# TG 16:0_14:1_22:6

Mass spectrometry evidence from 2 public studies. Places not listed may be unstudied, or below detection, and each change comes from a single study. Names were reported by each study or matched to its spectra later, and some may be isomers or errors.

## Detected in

  adipocyte spheroids (Homo sapiens); 1 study
  white adipose tissue (Homo sapiens); 1 study
  bone marrow-derived macrophages (Mus musculus); 1 study

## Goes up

  bone marrow-derived macrophages from mice; LPS plus IFNγ vs untreated: 8.6x (n=4)